Sus scrofa Coatomer subunit gamma (COPG1)

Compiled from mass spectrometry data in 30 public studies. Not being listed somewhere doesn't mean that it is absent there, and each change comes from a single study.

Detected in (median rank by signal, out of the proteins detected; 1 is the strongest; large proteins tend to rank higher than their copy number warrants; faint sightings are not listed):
* IPEC-J2 cells | no. 110 of 2000 (1 study)
* IPEC-J2 cells (Sus scrofa with Salmonella enterica) | no. 120 of 2100 (1 study)
* pancreas | no. 270 of 6500 (2 studies, 270 to 280)
* jejunum | no. 170 of 1300 (1 study)
* jejunum (Sus scrofa domesticus with Porcine epidemic diarrhea virus) | no. 190 of 1300 (1 study)
* endometrium | no. 420 of 5100 (1 study)
* vocal fold | no. 240 of 1600 (1 study)
* small intestine submucosa | no. 230 of 1300 (1 study)
* duodenum | no. 390 of 3500 (1 study)
* distal colon | no. 410 of 3200 (1 study)
* jejunum | no. 460 of 3500 (1 study)
* stomach pylorus | no. 440 of 3000 (1 study)
* airway leukocytes | no. 400 of 2400 (1 study)
* granulosa cells | no. 590 of 3700 (2 studies, 310 to 870)
* ileum | no. 580 of 3300 (1 study)
* longissimus dorsi muscle | no. 730 of 5100 (1 study)
* lung upper lobe | no. 560 of 2900 (1 study)
* lung lower lobe | no. 580 of 3200 (1 study)
* anterior pituitary cells | no. 850 of 6400 (1 study)
* pancreatic ductal organoids | no. 1000 of 8300 (1 study)
* stomach fundus | no. 550 of 2400 (1 study)
* liver | no. 700 of 3700 (2 studies, 650 to 750)
* cecum | no. 700 of 3500 (1 study)
* kidney | no. 720 of 3300 (1 study)
* proximal colon | no. 750 of 3500 (1 study)
* artery | no. 670 of 2100 (1 study)
* breast | no. 740 of 2200 (1 study)
* lung | no. 1100 of 4200 (2 studies, 600 to 1700)
* left atrium | no. 1400 of 5200 (1 study)
* right atrium | no. 1400 of 5200 (1 study)
* lung | no. 1400 of 4600 (1 study)
* peripheral blood mononuclear cells | no. 1200 of 2800 (1 study)
* right ventricle | no. 1700 of 5000 (1 study)
* heart | no. 930 of 1400 (1 study)
* left ventricle | no. 1800 of 5000 (1 study)
* heart | no. 1400 of 2400 (1 study)
* cerebral cortex | no. 2000 of 4600 (1 study)
* skeletal muscle | no. 1800 of 3000 (1 study)
* heart left ventricle | no. 2000 of 3500 (1 study)
* caudate nucleus | no. 2600 of 5100 (1 study)

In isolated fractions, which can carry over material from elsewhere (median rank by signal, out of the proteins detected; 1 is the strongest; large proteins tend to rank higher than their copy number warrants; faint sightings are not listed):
* seminal plasma, extracellular vesicles | no. 390 of 1700 (1 study)
* artery, decellularized extracellular matrix | no. 490 of 2400 (1 study)
* gastric parietal cells, tubulovesicles | no. 530 of 2400 (1 study)
* liver, microsomes | no. 440 of 1600 (1 study)
* gastric parietal cells, stimulation-associated vesicles | no. 630 of 2400 (1 study)

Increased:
* skeletal muscle (tibialis cranialis) of 3.5-month-old pigs | Duchenne muscular dystrophy model (DMD exon 52 deletion) vs wild type | 1.8-fold (n=3)